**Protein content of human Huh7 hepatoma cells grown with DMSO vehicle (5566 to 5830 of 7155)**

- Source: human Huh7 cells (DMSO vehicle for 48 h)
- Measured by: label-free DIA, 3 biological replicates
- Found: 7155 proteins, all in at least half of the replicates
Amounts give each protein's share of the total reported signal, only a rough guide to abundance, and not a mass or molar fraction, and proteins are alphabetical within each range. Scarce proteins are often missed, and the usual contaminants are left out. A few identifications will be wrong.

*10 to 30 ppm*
gene name	protein id	protein name
ACSS2	Q9NR19	Acetyl-coenzyme A synthetase, cytoplasmic
ADGRG6	Q86SQ4	Adhesion G-protein coupled receptor G6
AHR	P35869	Aryl hydrocarbon receptor
AKAP17A	Q02040	A-kinase anchor protein 17A
ALG10B	Q5I7T1	Dol-P-Glc:Glc(2)Man(9)GlcNAc(2)-PP-Dol alpha-1,2-glucosyltransferase
ALG3	Q92685	Dol-P-Man:Man(5)GlcNAc(2)-PP-Dol alpha-1,3-mannosyltransferase
ANKRD50	Q9ULJ7	Ankyrin repeat domain-containing protein 50
ARFRP1	Q13795	ADP-ribosylation factor-related protein 1
ARHGAP10	A1A4S6	Rho GTPase-activating protein 10
ARHGAP21	Q5T5U3	Rho GTPase-activating protein 21
ARHGAP27	Q6ZUM4	Rho GTPase-activating protein 27
ARHGEF5	Q12774	Rho guanine nucleotide exchange factor 5
ARMC9	Q7Z3E5	LisH domain-containing protein ARMC9
ATF2	P15336	Cyclic AMP-dependent transcription factor ATF-2
AVEN	Q9NQS1	Cell death regulator Aven
B4GALT5	O43286	Beta-1,4-galactosyltransferase 5
B4GALT7	Q9UBV7	Beta-1,4-galactosyltransferase 7
BCL7B	Q9BQE9	B-cell CLL/lymphoma 7 protein family member B
BOD1	Q96IK1	Biorientation of chromosomes in cell division protein 1
BRF1	Q92994	Transcription factor IIIB 90 kDa subunit
BRSK2	Q8IWQ3	Serine/threonine-protein kinase BRSK2
CAMK4	Q16566	Calcium/calmodulin-dependent protein kinase type IV
CAMLG	P49069	Guided entry of tail-anchored proteins factor CAMLG
CAPN7	Q9Y6W3	Calpain-7
CASC3	O15234	Protein CASC3
CBX6	O95503	Chromobox protein homolog 6
CDK13	Q14004	Cyclin-dependent kinase 13
CDK18	Q07002	Cyclin-dependent kinase 18
CENPS	Q8N2Z9	Centromere protein S
CEP55	Q53EZ4	Centrosomal protein of 55 kDa
CHDH	Q8NE62	Choline dehydrogenase, mitochondrial
CHEK2	O96017	Serine/threonine-protein kinase Chk2
CHPF2	Q9P2E5	Chondroitin sulfate glucuronyltransferase
CHST14	Q8NCH0	Carbohydrate sulfotransferase 14
CIAO2A	Q9H5X1	Cytosolic iron-sulfur assembly component 2A
CKAP2	Q8WWK9	Cytoskeleton-associated protein 2
CLASP2	O75122	CLIP-associating protein 2
CLCN2	P51788	Chloride channel protein 2
CRYBG1	Q9Y4K1	Beta/gamma crystallin domain-containing protein 1
CSNK1E	P49674	Casein kinase I isoform epsilon
CUEDC2	Q9H467	CUE domain-containing protein 2
DDX12P	Q92771	Putative ATP-dependent DNA helicase DDX12
DECR2	Q9NUI1	Peroxisomal 2,4-dienoyl-CoA reductase [(3E)-enoyl-CoA-producing]
DHRS11	Q6UWP2	Dehydrogenase/reductase SDR family member 11
DHX34	Q14147	Probable ATP-dependent RNA helicase DHX34
DHX35	Q9H5Z1	Probable ATP-dependent RNA helicase DHX35
DLGAP4	Q9Y2H0	Disks large-associated protein 4
DNAJC14	Q6Y2X3	DnaJ homolog subfamily C member 14
DNMT3A	Q9Y6K1	DNA (cytosine-5)-methyltransferase 3A
DTX2	Q86UW9	Probable E3 ubiquitin-protein ligase DTX2
DTX3L	Q8TDB6	E3 ubiquitin-protein ligase DTX3L
DUSP9	Q99956	Dual specificity protein phosphatase 9
DYNC2H1	Q8NCM8	Cytoplasmic dynein 2 heavy chain 1
ECT2	Q9H8V3	Protein ECT2
EEF1AKMT2	Q5JPI9	EEF1A lysine methyltransferase 2
EIF2AK3	Q9NZJ5	Eukaryotic translation initiation factor 2-alpha kinase 3
EIF4ENIF1	Q9NRA8	Eukaryotic translation initiation factor 4E transporter
ELF3	P78545	ETS-related transcription factor Elf-3
ELFN2	Q5R3F8	Protein phosphatase 1 regulatory subunit 29
ERCC1	P07992	DNA excision repair protein ERCC-1
FAIM	Q9NVQ4	Fas apoptotic inhibitory molecule 1
FAM32A	Q9Y421	Protein FAM32A
FAM83D	Q9H4H8	Protein FAM83D
FBRSL1	Q9HCM7	Fibrosin-1-like protein
FBXL12	Q9NXK8	F-box/LRR-repeat protein 12
FBXO11	Q86XK2	F-box only protein 11
FBXO28	Q9NVF7	F-box only protein 28
FHL1	Q13642	Four and a half LIM domains protein 1
FHL3	Q13643	Four and a half LIM domains protein 3
FKBP14	Q9NWM8	Peptidyl-prolyl cis-trans isomerase FKBP14
FKBP7	Q9Y680	Peptidyl-prolyl cis-trans isomerase FKBP7
FKBPL	Q9UIM3	FK506-binding protein-like
FNBP1	Q96RU3	Formin-binding protein 1
FPGS	Q05932	Folylpolyglutamate synthase, mitochondrial
FPGT	O14772	Fucose-1-phosphate guanylyltransferase
FYCO1	Q9BQS8	FYVE and coiled-coil domain-containing protein 1
GALNT3	Q14435	Polypeptide N-acetylgalactosaminyltransferase 3
GOLGA1	Q92805	Golgin subfamily A member 1
GOLGA8CP	A6NN73	Golgin subfamily A member 8C
GPATCH1	Q9BRR8	G patch domain-containing protein 1
GTF2H1	P32780	General transcription factor IIH subunit 1
HDAC4	P56524	Histone deacetylase 4
HDHD2	Q9H0R4	Haloacid dehalogenase-like hydrolase domain-containing protein 2
HEATR5B	Q9P2D3	HEAT repeat-containing protein 5B
HECTD3	Q5T447	E3 ubiquitin-protein ligase HECTD3
HOOK3	Q86VS8	Protein Hook homolog 3
HPSE	Q9Y251	Heparanase
HSPA2	P54652	Heat shock-related 70 kDa protein 2
IBTK	Q9P2D0	Inhibitor of Bruton tyrosine kinase
ICE2	Q659A1	Little elongation complex subunit 2
IKBKB	O14920	Inhibitor of nuclear factor kappa-B kinase subunit beta
INTS12	Q96CB8	Integrator complex subunit 12
INTS15	Q96N11	Integrator complex subunit 15
ITPRIP	Q8IWB1	Inositol 1,4,5-trisphosphate receptor-interacting protein
IVNS1ABP	Q9Y6Y0	Influenza virus NS1A-binding protein
JPH1	Q9HDC5	Junctophilin-1
KANSL3	Q9P2N6	KAT8 regulatory NSL complex subunit 3
KDM5A	P29375	Lysine-specific demethylase 5A
KDM5C	P41229	Lysine-specific demethylase 5C
KIAA1191	Q96A73	Putative monooxygenase p33MONOX
KMT2D	O14686	Histone-lysine N-methyltransferase 2D
LACTB	P83111	Serine beta-lactamase-like protein LACTB, mitochondrial
LARGE2	Q8N3Y3	Xylosyl- and glucuronyltransferase LARGE2
LIMK1	P53667	LIM domain kinase 1
LRCH1	Q9Y2L9	Leucine-rich repeat and calponin homology domain-containing protein 1
LRRC8C	Q8TDW0	Volume-regulated anion channel subunit LRRC8C
LTBR	P36941	Tumor necrosis factor receptor superfamily member 3
LYRM1	O43325	LYR motif-containing protein 1
LYRM4	Q9HD34	LYR motif-containing protein 4
LZTS2	Q9BRK4	Leucine zipper putative tumor suppressor 2
MAFF	Q9ULX9	Transcription factor MafF
MAP2	P11137	Microtubule-associated protein 2
MAP7D3	Q8IWC1	MAP7 domain-containing protein 3
MARF1	Q9Y4F3	Meiosis regulator and mRNA stability factor 1
MASTL	Q96GX5	Serine/threonine-protein kinase greatwall
MBNL2	Q5VZF2	Muscleblind-like protein 2
MCUB	Q9NWR8	Calcium uniporter regulatory subunit MCUb, mitochondrial
MED9	Q9NWA0	Mediator of RNA polymerase II transcription subunit 9
MFGE8	Q08431	Lactadherin
MLPH	Q9BV36	Melanophilin
MLXIPL	Q9NP71	Carbohydrate-responsive element-binding protein
MOSPD1	Q9UJG1	Motile sperm domain-containing protein 1
MPP1	Q00013	55 kDa erythrocyte membrane protein
MRS2	Q9HD23	Magnesium transporter MRS2 homolog, mitochondrial
MTFMT	Q96DP5	Methionyl-tRNA formyltransferase, mitochondrial
MTIF3	Q9H2K0	Translation initiation factor IF-3, mitochondrial
MTMR2	Q13614	Phosphatidylinositol-3,5-bisphosphate 3-phosphatase MTMR2
MTR	Q99707	Methionine synthase
MTRF1	O75570	Peptide chain release factor 1, mitochondrial
MUTYH	Q9UIF7	Adenine DNA glycosylase
NADK	O95544	NAD kinase
NCOA7	Q8NI08	Nuclear receptor coactivator 7
NEURL4	Q96JN8	Neuralized-like protein 4
NLRP6	P59044	NACHT, LRR and PYD domains-containing protein 6
NLRX1	Q86UT6	NLR family member X1
NME7	Q9Y5B8	Nucleoside diphosphate kinase homolog 7
NOPCHAP1	Q8N5I9	NOP protein chaperone 1
NUDT15	Q9NV35	Nucleotide triphosphate diphosphatase NUDT15
NUF2	Q9BZD4	Kinetochore protein Nuf2
NXT1	Q9UKK6	NTF2-related export protein 1
OSBPL10	Q9BXB5	Oxysterol-binding protein-related protein 10
OTULINL	Q9NUU6	Inactive ubiquitin thioesterase OTULINL
PALS1	Q8N3R9	Protein PALS1
PARP12	Q9H0J9	Protein mono-ADP-ribosyltransferase PARP12
PARP14	Q460N5	Protein mono-ADP-ribosyltransferase PARP14
PCGF6	Q9BYE7	Polycomb group RING finger protein 6
PCMTD2	Q9NV79	Protein-L-isoaspartate O-methyltransferase domain-containing protein 2
PDE8A	O60658	High affinity cAMP-specific and IBMX-insensitive 3',5'-cyclic phosphodiesterase 8A
PDLIM3	Q53GG5	PDZ and LIM domain protein 3
PEX16	Q9Y5Y5	Peroxisomal membrane protein PEX16
PEX6	Q13608	Peroxisomal ATPase PEX6
PHF20L1	A8MW92	PHD finger protein 20-like protein 1
PI4KB	Q9UBF8	Phosphatidylinositol 4-kinase beta
PIP4P2	Q8N4L2	Type 2 phosphatidylinositol 4,5-bisphosphate 4-phosphatase
PITPNC1	Q9UKF7	Cytoplasmic phosphatidylinositol transfer protein 1
PLAU	P00749	Urokinase-type plasminogen activator
PLEKHA2	Q9HB19	Pleckstrin homology domain-containing family A member 2
PLEKHG3	A1L390	Pleckstrin homology domain-containing family G member 3
PLEKHO2	Q8TD55	Pleckstrin homology domain-containing family O member 2
PMM1	Q92871	Phosphomannomutase 1
PNPLA2	Q96AD5	Patatin-like phospholipase domain-containing protein 2
POLR3B	Q9NW08	DNA-directed RNA polymerase III subunit RPC2
PRKRIP1	Q9H875	PRKR-interacting protein 1
PRPF18	Q99633	Pre-mRNA-splicing factor 18
PRXL2C	Q7RTV5	Peroxiredoxin-like 2C
PSMC3IP	Q9P2W1	Homologous-pairing protein 2 homolog
PTPN9	P43378	Tyrosine-protein phosphatase non-receptor type 9
PTTG1	O95997	Securin
QSOX1	O00391	Sulfhydryl oxidase 1
RAB29	O14966	Ras-related protein Rab-7L1
RAB4B	P61018	Ras-related protein Rab-4B
RAPGEF6	Q8TEU7	Rap guanine nucleotide exchange factor 6
RBIS	Q8N0T1	Ribosomal biogenesis factor
RBM45	Q8IUH3	RNA-binding protein 45
RBMX2	Q9Y388	RNA-binding motif protein, X-linked 2
RCOR2	Q8IZ40	REST corepressor 2
RECQL4	O94761	ATP-dependent DNA helicase Q4
RHBDD1	Q8TEB9	Rhomboid-related protein 4
RINL	Q6ZS11	Ras and Rab interactor-like protein
RIPOR1	Q6ZS17	Rho family-interacting cell polarization regulator 1
RNF10	Q8N5U6	E3 ubiquitin-protein ligase RNF10
RNF181	Q9P0P0	E3 ubiquitin-protein ligase RNF181
RNF5	Q99942	E3 ubiquitin-protein ligase RNF5
RNPC3	Q96LT9	RNA-binding region-containing protein 3
RPP21	Q9H633	Ribonuclease P protein subunit p21
RPUSD4	Q96CM3	Pseudouridylate synthase RPUSD4, mitochondrial
RRN3	Q9NYV6	RNA polymerase I-specific transcription initiation factor RRN3
RSBN1L	Q6PCB5	Lysine-specific demethylase RSBN1L
RUNX3	Q13761	Runt-related transcription factor 3
SACS	Q9NZJ4	Sacsin
SAMD4B	Q5PRF9	Protein Smaug homolog 2
SAPCD2	Q86UD0	Suppressor APC domain-containing protein 2
SEC14L1	Q92503	SEC14-like protein 1
SECISBP2L	Q93073	Selenocysteine insertion sequence-binding protein 2-like
SEL1L3	Q68CR1	Protein sel-1 homolog 3
SELENOM	Q8WWX9	Selenoprotein M
SERINC5	Q86VE9	Serine incorporator 5
SETMAR	Q53H47	Histone-lysine N-methyltransferase SETMAR
SINHCAF	Q9NP50	SIN3-HDAC complex-associated factor
SIRT3	Q9NTG7	NAD-dependent protein deacetylase sirtuin-3, mitochondrial
SKA3	Q8IX90	Spindle and kinetochore-associated protein 3
SLC19A1	P41440	Reduced folate transporter
SLC34A1	Q06495	Sodium-dependent phosphate transport protein 2A
SLC35A1	P78382	CMP-sialic acid transporter
SLC35B1	P78383	Solute carrier family 35 member B1
SLC46A1	Q96NT5	Proton-coupled folate transporter
SLMAP	Q14BN4	Sarcolemmal membrane-associated protein
SMC5	Q8IY18	Structural maintenance of chromosomes protein 5
SMG1	Q96Q15	Serine/threonine-protein kinase SMG1
SMPDL3B	Q92485	Acid sphingomyelinase-like phosphodiesterase 3b
SNRNP27	Q8WVK2	U4/U6.U5 small nuclear ribonucleoprotein 27 kDa protein
SNUPN	O95149	Snurportin-1
SNX8	Q9Y5X2	Sorting nexin-8
SOWAHC	Q53LP3	Ankyrin repeat domain-containing protein SOWAHC
SSH1	Q8WYL5	Protein phosphatase Slingshot homolog 1
STAT2	P52630	Signal transducer and activator of transcription 2
SUPT7L	O94864	STAGA complex 65 subunit gamma
SVIL	O95425	Supervillin
SYT7	O43581	Synaptotagmin-7
SYTL1	Q8IYJ3	Synaptotagmin-like protein 1
TAF1	P21675	Transcription initiation factor TFIID subunit 1
TBC1D8B	Q0IIM8	TBC1 domain family member 8B
TCF12	Q99081	Transcription factor 12
TESC	Q96BS2	Calcineurin B homologous protein 3
TEX2	Q8IWB9	Testis-expressed protein 2
THADA	Q6YHU6	tRNA (32-2'-O)-methyltransferase regulator THADA
TLE5	Q08117	TLE family member 5
TMC6	Q7Z403	Transmembrane channel-like protein 6
TMEM167B	Q9NRX6	Protein kish-B
TMEM168	Q9H0V1	Transmembrane protein 168
TMEM9B	Q9NQ34	Transmembrane protein 9B
TNFRSF10A	O00220	Tumor necrosis factor receptor superfamily member 10A
TNK1	Q13470	Non-receptor tyrosine-protein kinase TNK1
TNS3	Q68CZ2	Tensin-3
TOPBP1	Q92547	DNA topoisomerase 2-binding protein 1
TOX2	Q96NM4	TOX high mobility group box family member 2
TRAPPC8	Q9Y2L5	Trafficking protein particle complex subunit 8
TRIM38	O00635	E3 ubiquitin-protein ligase TRIM38
TRIM5	Q9C035	Tripartite motif-containing protein 5
TRMT61B	Q9BVS5	tRNA (adenine(58)-N(1))-methyltransferase, mitochondrial
TSEN2	Q8NCE0	tRNA-splicing endonuclease subunit Sen2
ULBP2	Q9BZM5	UL16-binding protein 2
USE1	Q9NZ43	Vesicle transport protein USE1
USP28	Q96RU2	Ubiquitin carboxyl-terminal hydrolase 28
USP34	Q70CQ2	Ubiquitin carboxyl-terminal hydrolase 34
USP40	Q9NVE5	Ubiquitin carboxyl-terminal hydrolase 40
VPS26C	O14972	Vacuolar protein sorting-associated protein 26C
VPS50	Q96JG6	Syndetin
VPS53	Q5VIR6	Vacuolar protein sorting-associated protein 53 homolog
VRK3	Q8IV63	Serine/threonine-protein kinase VRK3
VSIR	Q9H7M9	V-type immunoglobulin domain-containing suppressor of T-cell activation
WASHC4	Q2M389	WASH complex subunit 4
XRCC3	O43542	DNA repair protein XRCC3
YEATS2	Q9ULM3	YEATS domain-containing protein 2
YJ005_HUMAN	Q6ZSR9	Uncharacterized protein FLJ45252
ZDHHC17	Q8IUH5	Palmitoyltransferase ZDHHC17
ZFAND3	Q9H8U3	AN1-type zinc finger protein 3
ZFC3H1	O60293	Zinc finger C3H1 domain-containing protein
ZFYVE21	Q9BQ24	Zinc finger FYVE domain-containing protein 21
ZKSCAN8	Q15776	Zinc finger protein with KRAB and SCAN domains 8
ZNF143	P52747	Zinc finger protein 143
ZNF24	P17028	Zinc finger protein 24
ZNF629	Q9UEG4	Zinc finger protein 629
ZNF668	Q96K58	Zinc finger protein 668
ZWINT	O95229	Outer kinetochore KNL1 complex subunit ZWINT